## TSC22 domain family protein 4 (Tsc22d4) in Rattus norvegicus [Q3B8N7]

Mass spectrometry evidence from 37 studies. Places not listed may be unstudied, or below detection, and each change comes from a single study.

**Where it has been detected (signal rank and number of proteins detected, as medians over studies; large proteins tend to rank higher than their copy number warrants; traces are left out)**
• lung [rank 1300 of 6400 (2 studies, 1200 to 1400)]
• INS-1 832/13 cells [rank 1100 of 3200 (1 study)]
• heart [rank 1500 of 4400 (7 studies, 800 to 3000)]
• heart ventricle [rank 1100 of 2100 (1 study)]
• submandibular gland [rank 1700 of 4700 (1 study)]
• left atrium [rank 2000 of 5600 (1 study)]
• left ventricle [rank 2100 of 5400 (1 study)]
• right ventricle [rank 2000 of 5300 (1 study)]
• right atrium [rank 2200 of 5700 (1 study)]
• heart left ventricle [rank 1800 of 3300 (2 studies, 1700 to 1900)]
• trigeminal ganglion [rank 2200 of 4800 (1 study)]
• thymus [rank 2000 of 3800 (1 study)]
• spinal cord [rank 2600 of 6200 (3 studies, 1400 to 3000)]
• cardiomyocytes [rank 2400 of 4700 (2 studies, 2000 to 2700)]
• spleen [rank 1800 of 2600 (1 study)]
• kidney [rank 3500 of 7600 (2 studies, 2000 to 5100)]
• cerebellar white matter [rank 2900 of 4900 (1 study)]
• frontal cortex [rank 3000 of 4800 (1 study)]
• bone marrow mesenchymal stromal cells [rank 3700 of 7300 (1 study)]
• primitive heart tube [rank 3700 of 7100 (1 study)]
• atrial cardiomyocytes [rank 2900 of 4400 (1 study)]
• INS-1E cells [rank 4500 of 10000 (1 study)]
• kidney tubules [rank 3500 of 5900 (1 study)]
• cerebellum molecular layer [rank 3400 of 5100 (1 study)]
• heart primordium [rank 4400 of 7200 (1 study)]
• NR8383 cells [rank 4100 of 6000 (1 study)]
• hippocampus [rank 5200 of 8500 (2 studies, 5100 to 5300)]

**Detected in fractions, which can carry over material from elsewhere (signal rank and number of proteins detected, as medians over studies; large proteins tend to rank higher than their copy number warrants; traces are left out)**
• INS-1E cells, cytoplasm [rank 1800 of 6800 (1 study)]

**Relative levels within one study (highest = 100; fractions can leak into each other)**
• fractions of INS-1E cells: cytoplasm 100, whole 21, membranes 2

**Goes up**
• doxorubicin vs saline — hearts of young Sprague-Dawley rats, males and females pooled — 1.7-fold (n=6)

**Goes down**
• bronchopulmonary dysplasia model with vehicle vs sham — lungs of neonatal rats — quantified only in Sham (n=6)

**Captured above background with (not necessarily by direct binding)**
• Flag-TSC22D1 pull-down vs Flag vector control, both at 2 mM glucose — anti-FLAG pull-downs from rat INS-1E cells transfected with Flag-TSC22D1 or empty Flag vector vs anti-FLAG pull-downs from rat INS-1E cells transfected with empty Flag vector — 47-fold (n=3)
• Flag-TSC22D1 pull-down vs Flag vector control, both at 20 mM glucose — anti-FLAG pull-downs from rat INS-1E cells transfected with Flag-TSC22D1 or empty Flag vector — 30-fold (n=3)

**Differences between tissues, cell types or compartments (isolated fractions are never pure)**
• cytoplasm vs total lysate — Rattus norvegicus INS-1E cells — 3.2-fold higher (n=3)
• membrane fraction vs total lysate — Rattus norvegicus INS-1E cells — 11-fold lower (n=3)
• kidney vs lung — Rattus norvegicus — 9.2-fold lower (n=8, technical repeats)

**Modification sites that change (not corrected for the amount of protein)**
• S116 and/or S123 phosphorylation (Q3B8N7): hyperosmotic stress vs untreated — differentiated rat L6 myotubes — 9.5-fold higher (n=3)
• S165 phosphorylation (Q3B8N7): cyclosporine A (3 days) vs saline vehicle — kidney of Wistar rats — 5.8-fold higher (n=4)
• S165 phosphorylation (Q3B8N7): cyclosporine A (3 weeks) vs saline vehicle — kidney of Wistar rats — 4.9-fold higher (n=4)
• S165 phosphorylation (Q3B8N7): tacrolimus vs DMSO/PEG vehicle — kidney of Wistar rats — 1.6-fold higher (n=5)
• S165 phosphorylation (Q3B8N7): DNP vs untreated — differentiated rat L6 myotubes — 2.1-fold higher (n=4)
• S165 phosphorylation (Q3B8N7): hyperosmotic stress vs untreated — differentiated rat L6 myotubes — 3.5-fold higher (n=3)
• S216 phosphorylation (Q3B8N7): hyperosmotic stress vs untreated — differentiated rat L6 myotubes — 5.1-fold higher (n=3)
• S258 phosphorylation (Q3B8N7): cyclosporine A (3 days) vs saline vehicle — kidney of Wistar rats — 1.6-fold higher (n=4)
• S258 phosphorylation (Q3B8N7): cyclosporine A (3 weeks) vs saline vehicle — kidney of Wistar rats — 1.6-fold higher (n=4)